dcaf-1 (DDB1- and CUL4-associated factor homolog 1) in Caenorhabditis elegans

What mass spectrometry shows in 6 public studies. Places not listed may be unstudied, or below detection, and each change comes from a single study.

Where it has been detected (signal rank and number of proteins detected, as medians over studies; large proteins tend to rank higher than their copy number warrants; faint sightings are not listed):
• young adult | no. 1400 of 5400 (1 study)
• whole animal | no. 1900 of 5500 (2 studies, 800 to 3000)
• whole organism | no. 1900 of 4500 (1 study)
• whole body | no. 2300 of 5000 (2 studies, 1700 to 2900)
• L4 larva | no. 2500 of 6000 (1 study)